## Drosophila melanogaster Dmel\CG44242 GM12693p [B7YZH7]

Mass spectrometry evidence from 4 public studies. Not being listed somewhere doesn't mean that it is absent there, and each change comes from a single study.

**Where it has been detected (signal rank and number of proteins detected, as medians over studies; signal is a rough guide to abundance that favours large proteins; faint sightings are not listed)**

flight muscle  #480 of 2200 (1 study)
testis  #3300 of 5700 (1 study)
S2R+ cells  #2800 of 4200 (1 study)
head  #3200 of 5300 (1 study)

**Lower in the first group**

Drosophila S2R+ cells | Fl(2)d knockdown vs lacZ control knockdown | 1.8-fold (n=4)